Macaca fascicularis PPIL3 (Peptidyl-prolyl cis-trans isomerase) [A0A2K5WNT8]

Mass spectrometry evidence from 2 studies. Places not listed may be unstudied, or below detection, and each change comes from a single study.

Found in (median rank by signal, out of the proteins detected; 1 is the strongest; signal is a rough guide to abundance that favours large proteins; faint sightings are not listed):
* spinal cord: #3200 of 5200 (1 study)
* liver: #3000 of 4300 (1 study)
* cerebral cortex: #3400 of 5300 (1 study)